== Immunoglobulin kappa chain variable 4-61 (Igkv4-61) in Mus musculus ==

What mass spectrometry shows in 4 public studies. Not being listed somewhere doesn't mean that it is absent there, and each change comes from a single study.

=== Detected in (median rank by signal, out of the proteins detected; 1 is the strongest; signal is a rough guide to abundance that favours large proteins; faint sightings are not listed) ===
• thoracic aorta  rank 440 of 7900 (1 study)
• heart  rank 2900 of 4900 (2 studies, 2400 to 3400)
• skeletal muscle  rank 3000 of 4600 (1 study)
• stomach  rank 4900 of 8000 (2 studies, 4100 to 5700)

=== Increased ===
• 4 weeks vs 1 week of age — spleen of C57BL/6J mice — 2.5-fold (n=10)